**Proteome of sucrose-secreting Synechocystis sp. PCC 6803 in liquid culture at two light intensities, day 12**

This experiment uses SL21, a strain of the cyanobacterium Synechocystis sp. PCC 6803 engineered to synthesise and secrete sucrose. Liquid cultures were grown under 50 or 15 µmol photons m-2 s-1 and sampled on day 12. Whole-cell lysates were compared by quantitative proteomics.

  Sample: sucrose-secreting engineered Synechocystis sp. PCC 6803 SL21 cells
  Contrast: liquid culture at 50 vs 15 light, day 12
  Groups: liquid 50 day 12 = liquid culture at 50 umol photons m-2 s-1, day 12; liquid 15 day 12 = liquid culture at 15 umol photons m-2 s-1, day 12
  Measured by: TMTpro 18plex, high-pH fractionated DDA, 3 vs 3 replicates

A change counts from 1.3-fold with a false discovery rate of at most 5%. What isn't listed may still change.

Of 1187 proteins compared, 112 were higher and 74 lower in “liquid 50 day 12” than in “liquid 15 day 12”.

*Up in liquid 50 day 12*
  Phosphate-binding protein (pstS)	15×, 3/3 agree
  Sulfate-binding protein (sbpA)	9×, 3/3 agree
  Sll0858 protein (sll0858)	6.4×, 3/3 agree
  Sulfate/thiosulfate import ATP-binding protein CysA (cysA)	5.7×, 3/3 agree
  Slr1704 protein (slr1704)	4.9×, 3/3 agree
  High light-inducible protein HliC (hliC)	4.3×, 3/3 agree
  Cytochrome c6 (petJ)	3.9×, 3/3 agree
  Protein sll1483 (sll1483)	3.9×, 3/3 agree
  Sll0470 protein (sll0470)	3.9×, 3/3 agree
  Ssl1911 protein (ssl1911)	3.3×, 3/3 agree
  Slr0769 protein (slr0769)	3.2×, 3/3 agree
  Phasin PhaP (phaP)	3.1×, 3/3 agree
  Slr0001 protein (slr0001)	2.9×, 3/3 agree
  Ssr0692 protein (ssr0692)	2.8×, 3/3 agree
  Sll1911 protein (sll1911)	2.7×, 3/3 agree
  Sll1267 protein (sll1267)	2.7×, 3/3 agree
  Slr0664 protein (slr0664)	2.6×, 3/3 agree
  Slr1259 protein (slr1259)	2.6×, 3/3 agree
  Slr0112 protein (slr0112)	2.5×, 3/3 agree
  Sll0236 protein (sll0236)	2.5×, 3/3 agree
  Slr1900 protein (slr1900)	2.5×, 3/3 agree
  L-amino acid dehydrogenase (slr0782)	2.5×, 3/3 agree
  Anti-sigma factor antagonist (slr1859)	2.5×, 3/3 agree
  Putative carboxymethylenebutenolidase (sll1298)	2.4×, 3/3 agree
  Phosphate import ATP-binding protein PstB 1 (pstB1)	2.4×, 3/3 agree
  Slr1576 protein (slr1576)	2.3×, 3/3 agree
  Ssr1600 protein (ssr1600)	2.3×, 3/3 agree
  Ssr1853 protein (ssr1853)	2.3×, 3/3 agree
  Allophycocyanin beta chain (apcB)	2.3×, 3/3 agree
  Superoxide dismutase [Fe] (sodB)	2.3×, 3/3 agree
  Slr1853 protein (slr1853)	2.1×, 3/3 agree
  Putative pterin-4-alpha-carbinolamine dehydratase (ssl2296)	2.1×, 3/3 agree
  Sll1515 protein (sll1515)	2×, 3/3 agree
  Sll0319 protein (sll0319)	2×, 3/3 agree
  Chloroplast import-associated channel IAP75 (IAP75)	2×, 3/3 agree
  Uncharacterized protein sll1783 (sll1783)	2×, 3/3 agree
  Uncharacterized RNA methyltransferase sll1967 (sll1967)	1.9×, 3/3 agree
  Ssl2595 protein (ssl2595)	1.9×, 3/3 agree
  Sll0141 protein (sll0141)	1.9×, 3/3 agree
  Hydroperoxy fatty acid reductase Gpx2 (gpx2)	1.9×, 3/3 agree
  DUF5615 domain-containing protein (sll8007)	1.9×, 3/3 agree
  CheY subfamily (sll1292)	1.9×, 3/3 agree
  Sll0176 protein (sll0176)	1.9×, 3/3 agree
  Glyceraldehyde-3-phosphate dehydrogenase 1 (gap1)	1.8×, 3/3 agree
  Threonine synthase (thrC)	1.8×, 3/3 agree
  Slr1122 protein (slr1122)	1.8×, 3/3 agree
  Long-chain-fatty-acid CoA ligase (slr1609)	1.8×, 3/3 agree
  Ycf23 protein (ycf23)	1.8×, 3/3 agree
  Slr0582 protein (slr0582)	1.8×, 3/3 agree
  Uncharacterized protein slr1608 (slr1608)	1.8×, 3/3 agree
  Uncharacterized protein (sll7043)	1.8×, 3/3 agree
  UDP-3-O-acylglucosamine N-acyltransferase (lpxD)	1.8×, 3/3 agree
  Sll0283 protein (sll0283)	1.7×, 3/3 agree
  Ribonuclease D (rnd)	1.7×, 3/3 agree
  Sll1873 protein (sll1873)	1.7×, 3/3 agree
  Arsenate reductase ArsI2 (arsI2)	1.7×, 3/3 agree
  Sll0426 protein (sll0426)	1.7×, 3/3 agree
  Fluorescence recovery protein (frp)	1.7×, 3/3 agree
  Inorganic pyrophosphatase (ppa)	1.7×, 3/3 agree
  Acetoacetyl-CoA reductase (phaB)	1.7×, 3/3 agree
  Urease subunit gamma (ureA)	1.7×, 3/3 agree
  Methyl-accepting chemotaxis protein II (tar)	1.7×, 3/3 agree
  Slr2101 protein (slr2101)	1.7×, 3/3 agree
  Sll1461 protein (sll1461)	1.7×, 3/3 agree
  Carboxysome shell protein CcmP (ccmP)	1.7×, 3/3 agree
  peptide-methionine (R)-S-oxide reductase (sll1680)	1.7×, 3/3 agree
  Slr2071 protein (slr2071)	1.7×, 3/3 agree
  Sll0518 protein (sll0518)	1.7×, 3/3 agree
  Slr1535 protein (slr1535)	1.7×, 3/3 agree
  Peroxiredoxin sll1621 (sll1621)	1.6×, 3/3 agree
  Ycf54-like protein (slr1780)	1.6×, 3/3 agree
  Sll0761 protein (sll0761)	1.6×, 3/3 agree
  Ssl0832 protein (ssl0832)	1.6×, 3/3 agree
  Sll1062 protein (sll1062)	1.6×, 3/3 agree
  Allophycocyanin subunit alpha-B (apcD)	1.6×, 3/3 agree
  ATP synthase epsilon chain (atpC)	1.6×, 3/3 agree
  Slr5118 protein (slr5118)	1.6×, 3/3 agree
  Uncharacterized protein sll1526 (sll1526)	1.6×, 3/3 agree
  Slr1670 protein (slr1670)	1.6×, 3/3 agree
  Bifunctional protein PyrR (pyrR)	1.5×, 3/3 agree
  Acetyltransferase (act)	1.5×, 3/3 agree
  Small ribosomal subunit protein uS15 (rpsO)	1.5×, 3/3 agree
  Large ribosomal subunit protein uL24 (rplX)	1.5×, 3/3 agree
  Ssl2717 protein (ssl2717)	1.5×, 3/3 agree
  Sll0742 protein (sll0742)	1.5×, 3/3 agree
  Slr0420 protein (slr0420)	1.5×, 3/3 agree
  Sll0933 protein (sll0933)	1.5×, 3/3 agree
  Uncharacterized thylakoid-associated protein sll0982 (sll0982)	1.5×, 3/3 agree
  Slr0770 protein (slr0770)	1.5×, 3/3 agree
  Putative arsenical pump-driving ATPase (sll0086)	1.5×, 3/3 agree
  UPF0045 protein sll0230 (sll0230)	1.5×, 3/3 agree
  Slr0645 protein (slr0645)	1.5×, 3/3 agree
  Sll1289 protein (sll1289)	1.5×, 3/3 agree
  Slr1260 protein (slr1260)	1.4×, 3/3 agree
  DNA-binding protein HU (hup)	1.4×, 3/3 agree
  Ycf34 gene product (ycf34)	1.4×, 3/3 agree
  Phosphate import ATP-binding protein PstB 2 (pstB2)	1.4×, 3/3 agree
  Slr1210 protein (slr1210)	1.4×, 3/3 agree
  Carboxyl-terminal protease (prc)	1.4×, 3/3 agree
  Acyl-[acyl-carrier-protein]--UDP-N-acetylglucosamine O-acyltransferase (lpxA)	1.4×, 3/3 agree
  RuBisCO accumulation factor 1 (raf1)	1.4×, 3/3 agree
  Uncharacterized AAA domain-containing protein ycf46 (slr0374)	1.4×, 3/3 agree
  Phosphoribulokinase (prk)	1.4×, 3/3 agree
  Slr0967 protein (slr0967)	1.4×, 3/3 agree
  Probable small ribosomal subunit protein cS23 (slr0923)	1.4×, 3/3 agree
  Ssr3532 protein (ssr3532)	1.4×, 3/3 agree
  Slr1557 protein (slr1557)	1.3×, 3/3 agree
  Elongation factor P (efp)	1.3×, 3/3 agree
  Argininosuccinate lyase (argH)	1.3×, 3/3 agree
  Asparagine--tRNA ligase (asnS)	1.3×, 3/3 agree
  Slr1854 protein (slr1854)	1.3×, 3/3 agree
  Sll1961 protein (sll1961)	1.3×, 3/3 agree

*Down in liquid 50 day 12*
  Sll1549 protein (sll1549)	4.6×, 3/3 agree
  Heat shock protein (htpG)	2.7×, 3/3 agree
  Sll1734 protein (sll1734)	2.6×, 3/3 agree
  Ribosome maturation factor RimM (rimM)	2.6×, 3/3 agree
  Uncharacterized protein ssr3402 (ssr3402)	2.5×, 3/3 agree
  Iron uptake protein A2 (futA2)	2.3×, 3/3 agree
  Slr1485 protein (slr1485)	2.3×, 3/3 agree
  Slr0149 protein (slr0149)	2.2×, 3/3 agree
  Cation-transporting ATPase pma1 (pma1)	2.1×, 3/3 agree
  Chaperone protein DnaK2 (dnaK2)	2.1×, 3/3 agree
  Sll0756 protein (sll0756)	2.1×, 3/3 agree
  Slr1484 protein (slr1484)	2×, 3/3 agree
  Sll1835 protein (sll1835)	2×, 3/3 agree
  Sll0293 protein (sll0293)	2×, 3/3 agree
  Sll0630 protein (sll0630)	2×, 3/3 agree
  Phycobilisome 32.1 kDa linker polypeptide, phycocyanin-associated, rod 2 (cpcC2)	2×, 3/3 agree
  sucrose-phosphate synthase (sps)	2×, 3/3 agree
  RNA helicase CrhR (crhR)	1.9×, 3/3 agree
  Slr6101 protein (slr6101)	1.9×, 3/3 agree
  Protein translocase subunit SecE (secE)	1.9×, 3/3 agree
  Slr0602 protein (slr0602)	1.9×, 3/3 agree
  Thiol:disulfide interchange protein TxlA homolog (txlA)	1.9×, 3/3 agree
  Sll0588 protein (sll0588)	1.9×, 3/3 agree
  ATP-dependent zinc metalloprotease FtsH 4 (ftsH4)	1.8×, 3/3 agree
  Sll1089 protein (sll1089)	1.8×, 3/3 agree
  Processing protease (ymxG)	1.8×, 3/3 agree
  Iron uptake protein A1 (futA1)	1.8×, 3/3 agree
  Acetyl-coenzyme A carboxylase carboxyl transferase subunit alpha (accA)	1.8×, 3/3 agree
  Photosystem I P700 chlorophyll a apoprotein A1 (psaA)	1.8×, 3/3 agree
  Slr0145 protein (slr0145)	1.8×, 3/3 agree
  Slr0695 protein (slr0695)	1.8×, 3/3 agree
  Slr0937 protein (slr0937)	1.8×, 3/3 agree
  Sll1628 protein (sll1628)	1.7×, 3/3 agree
  Slr0643 protein (slr0643)	1.7×, 3/3 agree
  Phosphoribosylformylglycinamidine synthase subunit PurQ (purQ)	1.7×, 3/3 agree
  Plastocyanin (petE)	1.7×, 3/3 agree
  Twitching motility protein (pilT)	1.7×, 3/3 agree
  Prohibitin (phb)	1.7×, 3/3 agree
  Chaperone protein ClpB 2 (clpB2)	1.7×, 3/3 agree
  Sll0162 protein (sll0162)	1.7×, 3/3 agree
  Small ribosomal subunit protein bS21 (rpsU)	1.7×, 3/3 agree
  Sll1762 protein (sll1762)	1.7×, 3/3 agree
  Sll0172 protein (sll0172)	1.6×, 3/3 agree
  Monophosphatase (sll1329)	1.6×, 3/3 agree
  Putative biopolymer transport protein ExbB-like 2 (slr0677)	1.6×, 3/3 agree
  Methionine--tRNA ligase (metG)	1.6×, 3/3 agree
  Slr1169 protein (slr1169)	1.6×, 3/3 agree
  Slr0689 protein (slr0689)	1.6×, 3/3 agree
  Large-conductance mechanosensitive channel (mscL)	1.6×, 3/3 agree
  Sll0361 protein (sll0361)	1.6×, 3/3 agree
  Ycf51-like protein (sll1702)	1.6×, 3/3 agree
  Periplasmic binding protein of ABC transporter for natural amino acids (natB)	1.6×, 3/3 agree
  Ribosome biogenesis GTPase A (slr0267)	1.6×, 3/3 agree
  Ssl3549 protein (ssl3549)	1.6×, 3/3 agree
  UPF0150 protein ssr1765 (ssr1765)	1.6×, 3/3 agree
  Slr0013 protein (slr0013)	1.6×, 3/3 agree
  Ssr2406 protein (ssr2406)	1.5×, 3/3 agree
  Photosystem I reaction center subunit XI (psaL)	1.5×, 3/3 agree
  Flotillin family inner membrane protein sll1021 (sll1021)	1.5×, 3/3 agree
  Slr0244 protein (slr0244)	1.5×, 3/3 agree
  Fructose-bisphosphate aldolase class 2 (fbaA)	1.5×, 3/3 agree
  Slr0962 protein (slr0962)	1.5×, 3/3 agree
  Uncharacterized transporter slr0944 (slr0944)	1.4×, 3/3 agree
  Peptide deformylase (def)	1.4×, 3/3 agree
  Thylakoid membrane protein slr0575 (slr0575)	1.4×, 3/3 agree
  proton-translocating NAD(P)(+) transhydrogenase (pntA)	1.4×, 3/3 agree
  Cell division protein SepF (sepF)	1.4×, 3/3 agree
  Slr1923 protein (slr1923)	1.4×, 3/3 agree
  Slr1201 protein (slr1201)	1.4×, 3/3 agree
  Large ribosomal subunit protein bL25 (rplY)	1.4×, 3/3 agree
  Small ribosomal subunit protein uS3 (rpsC)	1.4×, 3/3 agree
  Putative amidase (sll0828)	1.4×, 3/3 agree
  Sll0837 protein (sll0837)	1.3×, 3/3 agree
  Protease (pqqE)	1.3×, 3/3 agree

Under the brighter light, uptake proteins for phosphate (PstS, PstB1) and sulfate (SbpA, CysA) rise, consistent with nutrient depletion in denser cultures. The high-light-inducible protein HliC and cytochrome c6 are also higher. The chaperones HtpG and DnaK2, sucrose-phosphate synthase and the PSI core protein PsaA are lower.